Title: OsJ_25262 (Ras-related protein RABA5a), Oryza sativa

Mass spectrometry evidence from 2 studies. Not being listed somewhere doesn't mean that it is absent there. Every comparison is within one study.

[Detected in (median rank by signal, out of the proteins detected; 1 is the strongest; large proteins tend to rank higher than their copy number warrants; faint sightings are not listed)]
  seed | rank 2000 of 6000 (1 study)
  leaf | rank 2900 of 7700 (2 studies, 1400 to 4400)

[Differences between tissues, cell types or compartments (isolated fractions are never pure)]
  seed vs leaf — Oryza sativa — 1.6x lower (n=3)